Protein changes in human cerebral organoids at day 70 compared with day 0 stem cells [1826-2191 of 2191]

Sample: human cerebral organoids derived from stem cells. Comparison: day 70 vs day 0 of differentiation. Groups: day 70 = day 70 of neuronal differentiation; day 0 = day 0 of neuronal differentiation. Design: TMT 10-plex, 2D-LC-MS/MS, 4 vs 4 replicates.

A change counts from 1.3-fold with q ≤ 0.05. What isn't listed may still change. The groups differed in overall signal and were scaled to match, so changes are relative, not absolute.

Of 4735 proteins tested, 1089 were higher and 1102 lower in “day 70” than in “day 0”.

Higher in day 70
gene,protein,factor
GAA,Lysosomal alpha-glucosidase,1.4×
MYEF2,Myelin expression factor 2,1.4×
HP1BP3,Heterochromatin protein 1-binding protein 3,1.4×
PSMD8,26S proteasome non-ATPase regulatory subunit 8,1.4×
APPL2,DCC-interacting protein 13-beta,1.4×
MBLAC2,Acyl-coenzyme A thioesterase MBLAC2,1.4×
HOMER1,Homer protein homolog 1,1.4×
SLC25A22,Mitochondrial glutamate carrier 1,1.4×
PSME1,Proteasome activator complex subunit 1,1.4×
HEXA,Beta-hexosaminidase subunit alpha,1.4×
PTPRZ1,Receptor-type tyrosine-protein phosphatase zeta,1.4×
KIF5A,Kinesin heavy chain isoform 5A,1.4×
CUL2,Cullin-2,1.4×
RAMACL/RAMAC,RNA guanine-N7 methyltransferase-activating subunit-like protein,1.4×
TLN2,Talin-2,1.4×
SCAMP1,Secretory carrier-associated membrane protein 1,1.4×
MACF1,"Microtubule-actin cross-linking factor 1, isoforms 1/2/3/4/5",1.4×
GRHPR,Glyoxylate reductase/hydroxypyruvate reductase,1.4×
DNPH1,5-hydroxymethyl-dUMP N-hydrolase,1.4×
PSMA7,Proteasome subunit alpha type-7,1.4×
AFAP1,Actin filament-associated protein 1,1.4×
SDK2,Protein sidekick-2,1.4×
GPC1,Glypican-1,1.4×
IDUA,Alpha-L-iduronidase,1.4×
GRK2,Beta-adrenergic receptor kinase 1,1.4×
ALDH9A1,4-trimethylaminobutyraldehyde dehydrogenase,1.4×
EXOC8,Exocyst complex component 8,1.4×
RALB,Ras-related protein Ral-B,1.4×
BPNT2,"Golgi-resident adenosine 3',5'-bisphosphate 3'-phosphatase",1.4×
CDC42BPB,Serine/threonine-protein kinase MRCK beta,1.4×
ARPC3,Actin-related protein 2/3 complex subunit 3,1.4×
PLXNB1,Plexin-B1,1.4×
FMNL2,Formin-like protein 2,1.4×
PREPL,Prolyl endopeptidase-like,1.4×
CDK16,Cyclin-dependent kinase 16,1.4×
STRN3,Striatin-3,1.4×
ROCK2,Rho-associated protein kinase 2,1.4×
USP5,Ubiquitin carboxyl-terminal hydrolase 5,1.4×
HEXB,Beta-hexosaminidase subunit beta,1.4×
REEP2,Receptor expression-enhancing protein 2,1.4×
RAB24,Ras-related protein Rab-24,1.4×
PAK1,Serine/threonine-protein kinase PAK 1,1.4×
MED17,Mediator of RNA polymerase II transcription subunit 17,1.4×
HINT1,Adenosine 5'-monophosphoramidase HINT1,1.4×
RRAGA/RRAGB,Ras-related GTP-binding protein A,1.4×
PRKAR2B,cAMP-dependent protein kinase type II-beta regulatory subunit,1.4×
ATP6V1A,V-type proton ATPase catalytic subunit A,1.4×
PPCS,Phosphopantothenate--cysteine ligase,1.4×
UBXN6,UBX domain-containing protein 6,1.4×
MAP1S,Microtubule-associated protein 1S,1.4×
RAB5B,Ras-related protein Rab-5B,1.4×
SNX4,Sorting nexin-4,1.4×
CCDC93,Coiled-coil domain-containing protein 93,1.4×
AFDN,Afadin,1.4×
VPS53,Vacuolar protein sorting-associated protein 53 homolog,1.4×
CRKL,Crk-like protein,1.4×
RPRD1B,Regulation of nuclear pre-mRNA domain-containing protein 1B,1.4×
TBC1D13,TBC1 domain family member 13,1.4×
SLC25A12,"Electrogenic aspartate/glutamate antiporter SLC25A12, mitochondrial",1.4×
MACROH2A1,Core histone macro-H2A.1,1.4×
CLSTN1,Calsyntenin-1,1.4×
H2AX,Histone H2AX,1.4×
ATXN10,Ataxin-10,1.4×
NUDT11,Diphosphoinositol polyphosphate phosphohydrolase 3-beta,1.4×
PARVA,Alpha-parvin,1.4×
APPL1,DCC-interacting protein 13-alpha,1.4×
ARIH1,E3 ubiquitin-protein ligase ARIH1,1.4×
KIDINS220,Kinase D-interacting substrate of 220 kDa,1.4×
LSM14A,Protein LSM14 homolog A,1.4×
PITHD1,PITH domain-containing protein 1,1.4×
TMEM132A,Transmembrane protein 132A,1.4×
PIGO,"GPI ethanolamine phosphate transferase 3, catalytic subunit",1.4×
CAPZA2,F-actin-capping protein subunit alpha-2,1.4×
ACSL1,Long-chain-fatty-acid--CoA ligase 1,1.4×
GNL1,Guanine nucleotide-binding protein-like 1,1.4×
PPP2R1A,Serine/threonine-protein phosphatase 2A 65 kDa regulatory subunit A alpha isoform,1.4×
ARF6,ADP-ribosylation factor 6,1.4×
CCT5,T-complex protein 1 subunit epsilon,1.4×
HSPA4,Heat shock 70 kDa protein 4,1.4×
LRCH2,Leucine-rich repeat and calponin homology domain-containing protein 2,1.4×
DNM2,Dynamin-2,1.4×
EXOC2,Exocyst complex component 2,1.4×
CELF2,CUGBP Elav-like family member 2,1.4×
RABGGTA,Geranylgeranyl transferase type-2 subunit alpha,1.4×
OCRL,Inositol polyphosphate 5-phosphatase OCRL,1.4×
USP24,Ubiquitin carboxyl-terminal hydrolase 24,1.4×
CYB5R1,NADH-cytochrome b5 reductase 1,1.4×
TSN,Translin,1.4×
ACTG1,"Actin, cytoplasmic 2",1.4×
MICOS13,MICOS complex subunit MIC13,1.4×
TMEM43,Transmembrane protein 43,1.4×
TXNRD1,"Thioredoxin reductase 1, cytoplasmic",1.4×
ATP6V1D,V-type proton ATPase subunit D,1.4×
KRAS,GTPase KRas,1.4×
GATM,"Glycine amidinotransferase, mitochondrial",1.4×
TUSC3,Dolichyl-diphosphooligosaccharide--protein glycosyltransferase subunit TUSC3,1.4×
MAP2K6,Dual specificity mitogen-activated protein kinase kinase 6,1.4×
GAPDH,Glyceraldehyde-3-phosphate dehydrogenase,1.4×
VAT1,Synaptic vesicle membrane protein VAT-1 homolog,1.3×
RALA,Ras-related protein Ral-A,1.3×
VPS51,Vacuolar protein sorting-associated protein 51 homolog,1.3×
COG7,Conserved oligomeric Golgi complex subunit 7,1.3×
RAB1A,Ras-related protein Rab-1A,1.3×
RSBN1,Lysine-specific demethylase 9,1.3×
TPBG,Trophoblast glycoprotein,1.3×
YES1,Tyrosine-protein kinase Yes,1.3×
RAP1B/RAP1BL,Ras-related protein Rap-1b,1.3×
CLCN5,H(+)/Cl(-) exchange transporter 5,1.3×
SDR39U1,Epimerase family protein SDR39U1,1.3×
TRAPPC6B,Trafficking protein particle complex subunit 6B,1.3×
PPM1F,Protein phosphatase 1F,1.3×
TRAF6,TNF receptor-associated factor 6,1.3×
COPS4,COP9 signalosome complex subunit 4,1.3×
NAGLU,Alpha-N-acetylglucosaminidase,1.3×
EEA1,Early endosome antigen 1,1.3×
NT5C2,Cytosolic purine 5'-nucleotidase,1.3×
PRPSAP2,Phosphoribosyl pyrophosphate synthase-associated protein 2,1.3×
CZIB,CXXC motif containing zinc binding protein,1.3×
TAB1,TGF-beta-activated kinase 1 and MAP3K7-binding protein 1,1.3×
DCK,Deoxycytidine kinase,1.3×
NAPA,Alpha-soluble NSF attachment protein,1.3×
KPNA4,Importin subunit alpha-3,1.3×
ARVCF,Splicing regulator ARVCF,1.3×
PSMA2,Proteasome subunit alpha type-2,1.3×
FUBP1,Far upstream element-binding protein 1,1.3×
PRPSAP1,Phosphoribosyl pyrophosphate synthase-associated protein 1,1.3×
GNA13,Guanine nucleotide-binding protein subunit alpha-13,1.3×
ACO1,Cytoplasmic aconitate hydratase,1.3×
PPA1,Inorganic pyrophosphatase,1.3×
BLVRB,Flavin reductase (NADPH),1.3×
APMAP,Adipocyte plasma membrane-associated protein,1.3×
ALDH2,"Aldehyde dehydrogenase, mitochondrial",1.3×
NUMA1,,1.3×
ARPC5,Actin-related protein 2/3 complex subunit 5,1.3×
KDSR,3-ketodihydrosphingosine reductase,1.3×
GNAI3,Guanine nucleotide-binding protein G(i) subunit alpha-3,1.3×
OTUB1,Ubiquitin thioesterase OTUB1,1.3×
TBC1D17,TBC1 domain family member 17,1.3×
ANP32B,Acidic leucine-rich nuclear phosphoprotein 32 family member B,1.3×
KIF21A,Kinesin-like protein KIF21A,1.3×
MAP4K4,Mitogen-activated protein kinase kinase kinase kinase 4,1.3×
NDRG3,Protein NDRG3,1.3×
DDHD2,Triacylglycerol hydrolase DDHD2,1.3×
ENAH,Protein enabled homolog,1.3×
MON2,Protein MON2 homolog,1.3×
XIRP2,Xin actin-binding repeat-containing protein 2,1.3×
VPS45,Vacuolar protein sorting-associated protein 45,1.3×
HMGB2,High mobility group protein B2,1.3×
HSD17B11,Estradiol 17-beta-dehydrogenase 11,1.3×
PSME2,Proteasome activator complex subunit 2,1.3×
LASP1,LIM and SH3 domain protein 1,1.3×
SRSF4,Serine/arginine-rich splicing factor 4,1.3×
DAAM1,Disheveled-associated activator of morphogenesis 1,1.3×
VCPIP1,Deubiquitinating protein VCPIP1,1.3×
FAM98B,Protein FAM98B,1.3×
TMED8,Protein TMED8,1.3×
PIN1,Peptidyl-prolyl cis-trans isomerase NIMA-interacting 1,1.3×
RAB39B,Ras-related protein Rab-39B,1.3×
UBE2L3/UBE2L5,Ubiquitin-conjugating enzyme E2 L3,1.3×
SERPINE2,Glia-derived nexin,1.3×
AP1G1,AP-1 complex subunit gamma-1,1.3×
ASS1,Argininosuccinate synthase,1.3×
ADH5,Alcohol dehydrogenase class-3,1.3×
MAP4,Microtubule-associated protein 4,1.3×
FARSB,Phenylalanine--tRNA ligase beta subunit,1.3×
TALDO1,Transaldolase,1.3×
VANGL2,Vang-like protein 2,1.3×
LRP1,Prolow-density lipoprotein receptor-related protein 1,1.3×
CRK,Adapter molecule crk,1.3×
CKAP5,Cytoskeleton-associated protein 5,1.3×
POMT2,Protein O-mannosyl-transferase 2,1.3×
FARSA,Phenylalanine--tRNA ligase alpha subunit,1.3×
NAP1L4,Nucleosome assembly protein 1-like 4,1.3×
ANXA6,Annexin A6,1.3×
EIF4A2,Eukaryotic initiation factor 4A-II,1.3×
PSMA1,Proteasome subunit alpha type-1,1.3×

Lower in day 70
gene,protein,factor
PHF6,PHD finger protein 6,1.4×
PCYT1A,Choline-phosphate cytidylyltransferase A,1.4×
PRPF4,U4/U6 small nuclear ribonucleoprotein Prp4,1.4×
SMARCA5,SWI/SNF-related matrix-associated actin-dependent regulator of chromatin subfamily A member 5,1.4×
CDK2,Cyclin-dependent kinase 2,1.4×
GSTK1,Glutathione S-transferase kappa 1,1.4×
PISD,"Phosphatidylserine decarboxylase proenzyme, mitochondrial",1.4×
RPS10/RPS10P5,Small ribosomal subunit protein eS10,1.4×
TUFM,"Elongation factor Tu, mitochondrial",1.4×
DLAT,"Dihydrolipoyllysine-residue acetyltransferase component of pyruvate dehydrogenase complex, mitochondrial",1.4×
BAZ1B,Tyrosine-protein kinase BAZ1B,1.4×
GOPC,Golgi-associated PDZ and coiled-coil motif-containing protein,1.4×
AUP1,Lipid droplet-regulating VLDL assembly factor AUP1,1.4×
CPSF2,Cleavage and polyadenylation specificity factor subunit 2,1.4×
BUD13,BUD13 homolog,1.4×
EHMT2,Histone-lysine N-methyltransferase EHMT2,1.4×
STAG2,Cohesin subunit SA-2,1.4×
ITGA7,Integrin alpha-7,1.4×
DEK,Protein DEK,1.4×
IK,Protein Red,1.4×
TOMM40,Mitochondrial import receptor subunit TOM40 homolog,1.4×
AK4,"Adenylate kinase 4, mitochondrial",1.4×
COX6B1,Cytochrome c oxidase subunit 6B1,1.4×
RPAP3,RNA polymerase II-associated protein 3,1.4×
DHX29,ATP-dependent RNA helicase DHX29,1.4×
CREBBP,CREB-binding protein,1.4×
RBM3,RNA-binding protein 3,1.4×
EXOSC3,Exosome complex component RRP40,1.4×
ESYT2,Extended synaptotagmin-2,1.4×
PRPS2,Ribose-phosphate pyrophosphokinase 2,1.4×
TFIP11,Tuftelin-interacting protein 11,1.4×
TMEM259,Membralin,1.4×
SEC63,Translocation protein SEC63 homolog,1.4×
HSP90AB1,Heat shock protein HSP 90-beta,1.4×
SAP30,Histone deacetylase complex subunit SAP30,1.4×
XPC,DNA repair protein complementing XP-C cells,1.4×
WAPL,Wings apart-like protein homolog,1.4×
ABCF3,ATP-binding cassette sub-family F member 3,1.4×
DNAJA3,"DnaJ homolog subfamily A member 3, mitochondrial",1.4×
TARS2,"Threonine--tRNA ligase, mitochondrial",1.4×
LARS1,"Leucine--tRNA ligase, cytoplasmic",1.4×
PRDX6,Peroxiredoxin-6,1.4×
CPOX,"Oxygen-dependent coproporphyrinogen-III oxidase, mitochondrial",1.4×
PLRG1,Pleiotropic regulator 1,1.4×
RRP8,Ribosomal RNA-processing protein 8,1.4×
DIDO1,Death-inducer obliterator 1,1.4×
SRSF6,Serine/arginine-rich splicing factor 6,1.4×
MRPL50,Large ribosomal subunit protein mL50,1.4×
LIMA1,LIM domain and actin-binding protein 1,1.4×
ZHX2,Zinc fingers and homeoboxes protein 2,1.4×
NOL9,Polynucleotide 5'-hydroxyl-kinase NOL9,1.4×
LUC7L,Putative RNA-binding protein Luc7-like 1,1.4×
MRPL44,Large ribosomal subunit protein mL44,1.4×
RBM5,RNA-binding protein 5,1.4×
UQCRC1,"Cytochrome b-c1 complex subunit 1, mitochondrial",1.4×
FASN,Fatty acid synthase,1.4×
PDHB,"Pyruvate dehydrogenase E1 component subunit beta, mitochondrial",1.4×
RPS2,Small ribosomal subunit protein uS5,1.4×
ZNG1B/ZNG1A,Zinc-regulated GTPase metalloprotein activator 1B,1.4×
DHX36,ATP-dependent DNA/RNA helicase DHX36,1.4×
COL6A1,Collagen alpha-1(VI) chain,1.4×
USP10,Ubiquitin carboxyl-terminal hydrolase 10,1.4×
COLGALT1,Procollagen galactosyltransferase 1,1.4×
DNAJC19,Mitochondrial import inner membrane translocase subunit TIM14,1.4×
QARS1,Glutamine--tRNA ligase,1.4×
SF3B6,Splicing factor 3B subunit 6,1.4×
PRPF3,U4/U6 small nuclear ribonucleoprotein Prp3,1.4×
TOR1AIP1,Torsin-1A-interacting protein 1,1.4×
ANO6,Anoctamin-6,1.4×
ACOT13,Acyl-coenzyme A thioesterase 13,1.4×
SPCS2,Signal peptidase complex subunit 2,1.4×
NDUFA9,"NADH dehydrogenase [ubiquinone] 1 alpha subcomplex subunit 9, mitochondrial",1.4×
ATP1B3,Sodium/potassium-transporting ATPase subunit beta-3,1.4×
KAT7,Histone acetyltransferase KAT7,1.4×
TFCP2,Alpha-globin transcription factor CP2,1.4×
STAT1,Signal transducer and activator of transcription 1-alpha/beta,1.4×
CWC22,Pre-mRNA-splicing factor CWC22 homolog,1.4×
RBM17,Splicing factor 45,1.4×
DIAPH1,Protein diaphanous homolog 1,1.4×
POLR2B,DNA-directed RNA polymerase II subunit RPB2,1.4×
ACADSB,"Short/branched chain specific acyl-CoA dehydrogenase, mitochondrial",1.4×
GPD2,"Glycerol-3-phosphate dehydrogenase, mitochondrial",1.4×
CPD,Carboxypeptidase D,1.4×
BOLA2,BolA-like protein 2,1.4×
NDUFS3,"NADH dehydrogenase [ubiquinone] iron-sulfur protein 3, mitochondrial",1.4×
PMPCA,Mitochondrial-processing peptidase subunit alpha,1.4×
KGD4,Alpha-ketoglutarate dehydrogenase component 4,1.4×
JUP,Junction plakoglobin,1.4×
MAPKAPK5,MAP kinase-activated protein kinase 5,1.4×
ARGLU1,Arginine and glutamate-rich protein 1,1.4×
PIP4K2C,Phosphatidylinositol 5-phosphate 4-kinase type-2 gamma,1.4×
LARS2,"Leucine--tRNA ligase, mitochondrial",1.4×
IARS1,"Isoleucine--tRNA ligase, cytoplasmic",1.4×
PRKCI,Protein kinase C iota type,1.4×
ENY2,Transcription and mRNA export factor ENY2,1.4×
MTMR10,Myotubularin-related protein 10,1.4×
RPN1,Dolichyl-diphosphooligosaccharide--protein glycosyltransferase subunit 1,1.4×
U2SURP,U2 snRNP-associated SURP motif-containing protein,1.4×
NIPBL,Nipped-B-like protein,1.4×
SMC5,Structural maintenance of chromosomes protein 5,1.4×
RBM15,RNA-binding protein 15,1.4×
INTS3,Integrator complex subunit 3,1.4×
SAFB2,Scaffold attachment factor B2,1.4×
ADAM10,Disintegrin and metalloproteinase domain-containing protein 10,1.4×
ZC3H11A,Zinc finger CCCH domain-containing protein 11A,1.4×
HDHD5,Haloacid dehalogenase-like hydrolase domain-containing 5,1.4×
SEPHS1,"Selenide, water dikinase 1",1.4×
BOD1,Biorientation of chromosomes in cell division protein 1,1.4×
MCMBP,Mini-chromosome maintenance complex-binding protein,1.4×
NDUFB4,NADH dehydrogenase [ubiquinone] 1 beta subcomplex subunit 4,1.3×
DDX24,ATP-dependent RNA helicase DDX24,1.3×
NOLC1,Nucleolar and coiled-body phosphoprotein 1,1.3×
CTSD,Cathepsin D,1.3×
H2AZ2/H2AZ1,Histone H2A.V,1.3×
EIF2AK2,"Interferon-induced, double-stranded RNA-activated protein kinase",1.3×
UBTF,Nucleolar transcription factor 1,1.3×
RBPJ,Recombining binding protein suppressor of hairless,1.3×
SMC1A,Structural maintenance of chromosomes protein 1A,1.3×
SPCS3,Signal peptidase complex subunit 3,1.3×
ANP32E,Acidic leucine-rich nuclear phosphoprotein 32 family member E,1.3×
PCF11,Pre-mRNA cleavage complex 2 protein Pcf11,1.3×
NOP58,Nucleolar protein 58,1.3×
ZMYM3,Zinc finger MYM-type protein 3,1.3×
HNRNPU,Heterogeneous nuclear ribonucleoprotein U,1.3×
EIF4G1,Eukaryotic translation initiation factor 4 gamma 1,1.3×
H2AC14/H2AC12/H2AC11/…,Histone H2A type 1-J,1.3×
EIF3K,Eukaryotic translation initiation factor 3 subunit K,1.3×
ELP2,Elongator complex protein 2,1.3×
OGDH,2-oxoglutarate dehydrogenase complex component E1,1.3×
NUP214,Nuclear pore complex protein Nup214,1.3×
RPS20,Small ribosomal subunit protein uS10,1.3×
TMEM97,Sigma intracellular receptor 2,1.3×
CIAO2B,Cytosolic iron-sulfur assembly component 2B,1.3×
CDK11B/CDK11A,Cyclin-dependent kinase 11B,1.3×
FLAD1,FAD synthase,1.3×
ADAR,Double-stranded RNA-specific adenosine deaminase,1.3×
SNW1,SNW domain-containing protein 1,1.3×
NAP1L1,Nucleosome assembly protein 1-like 1,1.3×
DKC1,H/ACA ribonucleoprotein complex subunit DKC1,1.3×
INTS4,Integrator complex subunit 4,1.3×
TCF12,Transcription factor 12,1.3×
LAMP1,Lysosome-associated membrane glycoprotein 1,1.3×
PC,"Pyruvate carboxylase, mitochondrial",1.3×
TOP1,DNA topoisomerase 1,1.3×
NDUFB3,NADH dehydrogenase [ubiquinone] 1 beta subcomplex subunit 3,1.3×
NUDT9,"ADP-ribose pyrophosphatase, mitochondrial",1.3×
GEMIN5,Gem-associated protein 5,1.3×
H1-5,Histone H1.5,1.3×
PRPF40A,Pre-mRNA-processing factor 40 homolog A,1.3×
GLRX3,Glutaredoxin-3,1.3×
GHITM,Growth hormone-inducible transmembrane protein,1.3×
RAVER1,Ribonucleoprotein PTB-binding 1,1.3×
PDHA1,"Pyruvate dehydrogenase E1 component subunit alpha, somatic form, mitochondrial",1.3×
NOP56,Nucleolar protein 56,1.3×
UBE2K,Ubiquitin-conjugating enzyme E2 K,1.3×
MAGT1,Dolichyl-diphosphooligosaccharide--protein glycosyltransferase subunit MAGT1,1.3×
SMARCE1,SWI/SNF-related matrix-associated actin-dependent regulator of chromatin subfamily E member 1,1.3×
TM9SF4,Transmembrane 9 superfamily member 4,1.3×
TEX10,Testis-expressed protein 10,1.3×
FKBP5,Peptidyl-prolyl cis-trans isomerase FKBP5,1.3×
ARMC6,Armadillo repeat-containing protein 6,1.3×
UHRF2,E3 ubiquitin-protein ligase UHRF2,1.3×
EIF5A/EIF5AL1,Eukaryotic translation initiation factor 5A-1,1.3×
SRSF10,Serine/arginine-rich splicing factor 10,1.3×
EMC2,ER membrane protein complex subunit 2,1.3×
SEC11A,Signal peptidase complex catalytic subunit SEC11A,1.3×
DIS3,Exosome complex exonuclease RRP44,1.3×
SENP3,Sentrin-specific protease 3,1.3×
TAGLN2,Transgelin-2,1.3×
TCERG1,Transcription elongation regulator 1,1.3×
WDR18,WD repeat-containing protein 18,1.3×
UNC45A,Protein unc-45 homolog A,1.3×
CLIC4,Chloride intracellular channel protein 4,1.3×
PSIP1,PC4 and SFRS1-interacting protein,1.3×
DNAJB11,DnaJ homolog subfamily B member 11,1.3×
LRRC8A,Volume-regulated anion channel subunit LRRC8A,1.3×
ACIN1,Apoptotic chromatin condensation inducer in the nucleus,1.3×
CAPN1,Calpain-1 catalytic subunit,1.3×
VSNL1,Visinin-like protein 1,1.3×
SMC3,Structural maintenance of chromosomes protein 3,1.3×
HECTD1,E3 ubiquitin-protein ligase HECTD1,1.3×
ANXA2/ANXA2P2,Annexin A2,1.3×
PTGES2,Prostaglandin E synthase 2,1.3×
DHX9,ATP-dependent RNA helicase A,1.3×
SND1,Staphylococcal nuclease domain-containing protein 1,1.3×
UQCC1,Ubiquinol-cytochrome c reductase complex assembly factor 1,1.3×
SRSF7,Serine/arginine-rich splicing factor 7,1.3×
ACOT9,"Acyl-coenzyme A thioesterase 9, mitochondrial",1.3×
PNPLA6,Patatin-like phospholipase domain-containing protein 6,1.3×
HYOU1,Hypoxia up-regulated protein 1,1.3×